Title: HEG1 Protein HEG homolog 1, Homo sapiens

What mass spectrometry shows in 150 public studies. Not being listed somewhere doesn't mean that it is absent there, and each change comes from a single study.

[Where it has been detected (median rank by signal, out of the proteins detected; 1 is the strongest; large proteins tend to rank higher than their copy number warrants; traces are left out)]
- urine  rank 340 of 1000 (12 studies, middle half 220 to 380)
- blood plasma  rank 280 of 640 (7 studies, 54 to 540)
- blood serum  rank 330 of 520 (1 study)
- cerebrospinal fluid  rank 540 of 1200 (6 studies, 480 to 960)
- SW1990 cells  rank 1500 of 7000 (1 study)
- valve interstitial cells  rank 1800 of 7600 (1 study)
- H226 cells  rank 1400 of 3100 (1 study)
- CD8+ CAR-T cells  rank 2000 of 6400 (1 study)
- 3D bone model  rank 1500 of 3300 (1 study)
- cholangiocytes  rank 2500 of 7500 (1 study)
- ARPE-19 cells  rank 2800 of 8300 (1 study)
- aortic endothelial cells  rank 2900 of 8600 (1 study)
- cardiac endothelial cells  rank 3000 of 8400 (1 study)
- hepatic stellate cells  rank 2700 of 6400 (1 study)
- liver endothelial cells  rank 3100 of 8400 (1 study)
- MRC-5 cells  rank 2700 of 5900 (1 study)
- KGN cells  rank 2400 of 4200 (2 studies, 2100 to 2600)
- hTERT RPE-1 cells  rank 3300 of 7800 (2 studies, 3100 to 3600)
- iPSC-derived retinal pigment epithelium  rank 3300 of 7600 (1 study)
- endothelial colony forming cells  rank 3500 of 8300 (1 study)
- blood outgrowth endothelial cells  rank 3500 of 8300 (1 study)
- HLE-B3 cells  rank 2600 of 4600 (1 study)
- dermal fibroblasts  rank 3000 of 5800 (6 studies, 1800 to 4100)
- coronary artery smooth muscle cells  rank 2300 of 3400 (1 study)
- fibroblasts  rank 3400 of 7200 (2 studies, 2200 to 4500)
- brain endothelial cells  rank 3700 of 8500 (1 study)
- lung endothelial cells  rank 3700 of 8500 (1 study)
- LM2 cells  rank 3500 of 7400 (1 study)
- foreskin fibroblasts  rank 3600 of 7200 (1 study)
- MRC-5 cells (Homo sapiens with Simian adenovirus Y25 with Severe acute respiratory syndrome coronavirus 2)  rank 3300 of 5900 (1 study)
- kidney endothelial cells  rank 4000 of 8500 (1 study)
- HT-1080 cells  rank 4100 of 8500 (2 studies, 3600 to 4500)
- Huh7 cells  rank 4600 of 9800 (3 studies, 2600 to 4900)
- BT-549 cells  rank 4100 of 7200 (2 studies, 3800 to 4500)
- HUVEC  rank 4200 of 7500 (2 studies, 4100 to 4300)
- synovial fibroblasts  rank 3800 of 6000 (1 study)
- LX-2 cells  rank 4300 of 7300 (2 studies, 3600 to 5000)
- MDA-MB-231 cells  rank 4100 of 6700 (8 studies, middle half 2600 to 4300)
- mesenchymal stem cells  rank 4400 of 7500 (1 study)
- astrocytes  rank 3900 of 5600 (1 study)
- induced hepatocytes  rank 4000 of 5900 (1 study)
- U2OS cells  rank 4900 of 8700 (1 study)
- renal proximal tubular epithelial cells (Homo sapiens with BK polyomavirus)  rank 4300 of 6400 (1 study)
- cervical squamous cell carcinoma cells  rank 4300 of 6300 (1 study)
- renal proximal tubular epithelial cells  rank 4400 of 6400 (1 study)
- GAMG cells  rank 4500 of 6600 (1 study)
- N/TERT-1 keratinocytes  rank 4700 of 6900 (1 study)
- BT-20 cells  rank 5100 of 8100 (1 study)
- osteoblasts  rank 4800 of 7100 (1 study)
- SaOS-2 cells  rank 4800 of 7000 (1 study)
- thoracic aorta  rank 4700 of 6800 (1 study)
- 1BR3-hTERT cells  rank 4900 of 7400 (1 study)
- 1321N1 cells  rank 6000 of 11000 (1 study)
- PANC-1 cells  rank 5200 of 7800 (3 studies, 2300 to 5900)
- retinal pigment epithelium  rank 4900 of 7100 (1 study)
- HAP1 cells  rank 4900 of 7100 (1 study)
- embryoid bodies  rank 5000 of 7200 (1 study)
- HepG2 cells  rank 5600 of 8200 (1 study)
- kidney tubular epithelial cells  rank 6100 of 9200 (1 study)

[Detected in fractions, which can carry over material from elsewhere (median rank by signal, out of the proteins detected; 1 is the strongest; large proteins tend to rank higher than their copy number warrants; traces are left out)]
- blood plasma, perchloric acid-soluble fraction  rank 60 of 660 (1 study)
- blood plasma, depleted of abundant proteins  rank 220 of 1600 (5 studies, 65 to 760)
- blood serum, depleted of abundant proteins  rank 150 of 710 (2 studies, 81 to 220)
- RPE1 cells, DNA-protein cross-links  rank 320 of 2200 (1 study)
- PANC-1 cells, cell surface  rank 280 of 1400 (1 study)
- HFFF-TERT fibroblasts, cell surface  rank 320 of 1900 (2 studies, 250 to 400)
- vascular smooth muscle cells, extracellular vesicles  rank 220 of 740 (1 study)
- HF-TERT fibroblasts, cell surface (Homo sapiens with human cytomegalovirus)  rank 350 of 1700 (1 study)
- pancreatic stellate cells, cell surface  rank 360 of 1800 (1 study)
- ARPE-19 cells, extracellular vesicles  rank 390 of 1700 (1 study)
- cardiac progenitor cells, extracellular vesicles  rank 310 of 1100 (1 study)
- MDA-MB-231 cells, extracellular vesicles  rank 380 of 1600 (2 studies, 320 to 450)
- ARPE-19 cells, early endosomes  rank 650 of 2600 (1 study)
- trophectoderm stem cells, extracellular vesicles  rank 610 of 2300 (1 study)
- iPSC-derived astrocytes, extracellular vesicles (Homo sapiens with JC polyomavirus)  rank 920 of 3600 (1 study)
- iPSC-derived astrocytes, extracellular vesicles  rank 1000 of 3600 (1 study)

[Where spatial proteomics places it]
- plasma membrane  U2OS cells, CFBE41o- cells

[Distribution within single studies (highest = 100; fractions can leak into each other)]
- pleura cancer cell lines 100, autonomic ganglia cancer cell lines 75, central nervous system cancer cell lines 74, ovary cancer cell lines 60, down to haematopoietic and lymphoid cancer cell lines 11
- BT-20 cells 100, MDA-MB-157 cells 43, CAL-51 cells 39, HCC1143 cells 29, down to MCF7 cells 18
- MDA-MB-231 cells 100, BT-549 cells 86, SUM185PE cells 38, HCC1937 cells 37, down to HCC2157 cells 29
- hepatic stellate cells 100, Kupffer cells 6
- foreskin fibroblasts 100, embryoid bodies 44, induced pluripotent stem cells 39
- TALL-104 cells 100, Kasumi-10 cells 91, CCRF-SB cells 74, RPMI-8402 cells 71, down to MN-60 cells 17
- RPE1 cells 100, U2OS cells 61, HEK293T cells 18, HCT116 cells 11
- SW1990 cells 100, Panc 10.05 cells 7, PANC-1 cells 4
- fractions of MDA-MB-231 cells: small extracellular vesicles 100, large extracellular vesicles 22, motile vesicles 19, blebbisomes 17

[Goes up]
- 6 Gy irradiation (48 h) vs untreated, in PBRM1 knockout cells — human 1BR3-hTERT immortalized fibroblasts — 1.4× (n=2)
- about 26 weeks vs about 20 weeks of gestation — albumin-depleted amniotic fluid from pregnant women — 1.5× (n=7)
- osteogenic induction for 14 days vs growth medium (day 0), mock control cells — human ASC/TERT1 adipose-derived mesenchymal stem cells carrying an empty vector — 4.5× (n=3)
- 3 months after liposomal amphotericin B treatment vs active disease before treatment — plasma-derived extracellular vesicles from patients with visceral leishmaniasis — 2.3× (n=3, technical repeats)
- 1% O2 vs 20% O2 for 7 days — primary human coronary artery endothelial cells cultured for 7 days — quantified only in 1% O2 (n=5)
- STM METTL3 inhibitor vs DMSO — cultured human cells — 1.6× (n=4)
- embryoid body differentiation vs undifferentiated stem cells — embryoid bodies differentiated from human H9 embryonic stem cells vs human H9 embryonic stem cells — 1.6× (n=3)
- chronic heat stress 39 °C for 4 days vs 37 °C, Hsp90α knockout — human HEK293T cells — 2.2× (n=3)
- MG132 (from 2 h after infection) vs no MG132, in vaccinia virus infection at 12 h — human HFFF-TERT fibroblasts — 1.5× (n=3)
- DMAG-17 (3 days) vs untreated — proliferative early-passage human IMR90 lung fibroblasts — 1.6× (n=3)
- serum starvation (0.01% FBS, 1 day) vs complete medium — proliferative early-passage human IMR90 lung fibroblasts — 1.6× (n=3)
- induced hepatocytes vs iPSCs, both control — induced hepatocytes differentiated from human iPSCs in culture vs human induced pluripotent stem cells — quantified only in iHep control (n=5)
- day 7 of neuronal induction vs undifferentiated iPSCs — human iPSC-derived cells carrying doxycycline-inducible NGN2, cultured feeder-free — 1.7× (n=3)
- day 14 of neuronal induction vs undifferentiated iPSCs — human iPSC-derived cells carrying doxycycline-inducible NGN2, cultured feeder-free — 1.7× (n=3)
- day 17 of differentiation vs day 0 — human induced pluripotent stem cells differentiated into keratinocytes in culture — 2.1× (n=5)
- passage 0 vs day 17 of differentiation — human induced pluripotent stem cells differentiated into keratinocytes in culture — 1.8× (n=5)
- chronic BRAF-inhibitor resistant vs parental, both DMSO-treated — human K029A melanoma cells — 2.3× (n=3)
- palbociclib (7 days) vs DMSO, in serum-containing medium — human MDA-MB-231 breast cancer cells — 2.4× (n=2)
- palbociclib (7 days) vs DMSO, serum-free medium for the last 24 h — human MDA-MB-231 breast cancer cells — 1.8× (n=3)
- ALKAL2 with lorlatinib vs ALKAL2 alone, 24 h — human NB1 neuroblastoma cells — 1.4× (n=2)
- RMC-7977 (168 h) vs DMSO — human PANC-1 pancreatic cancer cells — 1.9× (n=3)
- day 8 vs day 0 of neuronal induction, 3D culture — human ReNcell neural stem cells differentiated into neurons — 1.9× (n=2)
- day 18 vs day 0 of neuronal induction, 3D culture — human ReNcell neural stem cells differentiated into neurons — 2× (n=2)
- 10 µM TCBPA vs DMSO (8 days) — in vitro differentiated human SGBS adipocytes — 1.9× (n=4)
- EZH2 inhibitor vs DMSO — human SU-DHL-6 diffuse large B cell lymphoma cells — 1.6× (n=4)
- DOT1L inhibitor plus EZH2 inhibitor vs DMSO — human SU-DHL-6 diffuse large B cell lymphoma cells — 2.2× (n=4)
- MVA infection (12 h) vs mock-infected (12 h) — PMA-differentiated human THP-1 macrophages — 1.4× (n=2)
- MVA infection with cytosine arabinoside (12 h) vs mock-infected (12 h) — PMA-differentiated human THP-1 macrophages — 1.4× (n=2)
- temozolomide for 6 days vs untreated — human U251 glioblastoma cells under continuous temozolomide treatment — 1.7× (n=5)
- temozolomide for 10 days vs untreated — human U251 glioblastoma cells under continuous temozolomide treatment — 1.7× (n=5)
- laminar shear stress vs static — human umbilical vein endothelial cells (HUVEC) cultured under flow or static conditions — 3.7× (n=4)
- laminar vs oscillatory shear stress — human umbilical vein endothelial cells (HUVEC) cultured under flow or static conditions — 3.9× (n=4)
- aging vs control — human WI-38 fibroblast cells — 2×

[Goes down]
- COVID-19 patients vs healthy controls — high-abundance-protein-depleted serum from adult humans — 1.5× (n=7)
- Torin plus ATR inhibitor vs Torin alone — cultured human cells (FamC set) — 1.3× (n=4)
- 5 µM FRB56 vs untreated — patient-derived GNS166 glioma stem cells cultured as adherent neural stem cell cultures — 1.8× (n=4)
- MARCHF6 knockout vs non-targeting control — human HEK293T cells — 1.4× (n=3)
- vaccinia virus 12 h vs 18 h mock — human HFFF-TERT fibroblasts — 1.4× (n=3)
- Torin2 (24 h) vs DMSO — human HMC3 microglial cells — 2.4× (n=3)
- iPSC 201B7 vs parental dermal fibroblasts — human induced pluripotent stem cells 201B7 vs human dermal fibroblasts HDF1388 in culture — quantified only in Fibroblasts (n=3)
- TNFα and IL-1β stimulation (14 days) vs unstimulated — small extracellular vesicles from the supernatant of human iPSC-derived astrocytes — 2.2× (n=5)
- ALKAL2 (24 h) vs untreated — human NB1 neuroblastoma cells — 1.6× (n=2)
- CKD stage 5 vs healthy controls — urine of adult people — 10× (n=6)
- CKD stage 5 vs CKD stage 1 — urine of adult people — 7.1× (n=9)
- recipients 4 weeks after transplantation vs donors before transplantation — urine of people in living kidney transplantation — 1.9× (n=23)

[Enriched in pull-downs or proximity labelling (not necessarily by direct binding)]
- mycBirA*-Rab11a vs mycBirA* alone — streptavidin pull-downs from human A2780 ovarian cancer cells expressing mycBirA* — quantified only in Rab11a (n=4)
- mycBirA*-Rab25 vs mycBirA* alone — streptavidin pull-downs from human A2780 ovarian cancer cells expressing mycBirA* — quantified only in Rab25 (n=4)
- StcE E447D pull-down vs unenriched lysate — StcE E447D mucin pull-downs from human OVCAR-3 ovarian cancer cell lysate vs human OVCAR-3 ovarian cancer cell lysate — 320× (n=3)
- endocytosed biotinylated capture vs control capture, hypoxia — streptavidin pull-downs from patient-derived glioblastoma culture U3047MG — quantified only in Endocytosed hypoxia (n=3)
- endocytosed biotinylated capture vs control capture, hypoxia — streptavidin pull-downs from human U87MG glioma cells — quantified only in Endocytosed hypoxia (n=3)

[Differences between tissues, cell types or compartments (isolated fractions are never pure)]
- late vs early endosomes, infected without amphotericin B — Homo sapiens A549 cells — 1.9× lower (n=3)
- extracellular vesicles vs neat plasma — Homo sapiens blood plasma — 8.7× lower (n=2, technical repeats)
- P1 subpopulation vs unfractionated bulk sEVs — Homo sapiens cardiac progenitor cells extracellular vesicles — 2.1× higher (n=4)
- P2 subpopulation vs unfractionated bulk sEVs — Homo sapiens cardiac progenitor cells extracellular vesicles — 1.9× higher (n=4)
- P3 vs P2 subpopulation — small extracellular vesicles from human cardiac progenitor cell cultures, SEC-separated — 3.2× lower (n=4)
- fibroblasts vs iPSCs — Homo sapiens — 2.6× higher (n=3)
- nuclear vs cytoplasmic fraction, mock-infected — Homo sapiens foreskin fibroblasts — 4.5× higher (n=3)
- hepatic stellate cells vs hepatocytes — Homo sapiens — quantified only in Stellate cells (n=3)
- MoVes vs small EVs — extracellular vesicles from human MDA-MB-231 breast cancer cells — 4.9× lower (n=3)
- fibroblast-like synoviocytes vs mesenchymal stromal cells — Homo sapiens — 3.2× higher (n=5)
- extracellular vesicles vs whole cell lysate — Homo sapiens trophectoderm stem cells — 17× higher (n=6)

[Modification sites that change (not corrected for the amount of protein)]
- S1293 phosphorylation (Q9ULI3): 10% serum (10 min) vs untreated — human ML-1 cells — 2× lower (n=4)
- S1319 phosphorylation (Q9ULI3): DYRK1B-SFB overexpression (doxycycline, 36 h) vs DYRK1B control line — human RPE1 epithelial cells — 1.4× higher (n=2)
- S1319 phosphorylation (Q9ULI3): 1 day vs 0 min of differentiation — human pluripotent stem cells differentiating into cerebral organoids — 1.4× higher (n=4)
- S1319 phosphorylation (Q9ULI3): 4 days vs 0 min of differentiation — human pluripotent stem cells differentiating into cerebral organoids — 2.1× higher (n=4)
- S1319 phosphorylation (Q9ULI3): 8 days vs 0 min of differentiation — human pluripotent stem cells differentiating into cerebral organoids — 1.5× higher (n=4)
- S1335 phosphorylation (Q9ULI3): vvDD-IL2 vaccinia virus infection vs mock — human PANC-1 pancreatic carcinoma cells — 1.5× lower (n=4)
- S1359 phosphorylation (Q9ULI3): 10% serum (10 min) vs untreated — human cardiac myocytes (HCM) in culture — 2.5× higher (n=4)
- S515 phosphorylation (Q9ULI3): DYRK1A(WT)-SFB overexpression vs parental — human RPE-1 retinal pigment epithelial cells — 1.8× higher (n=4)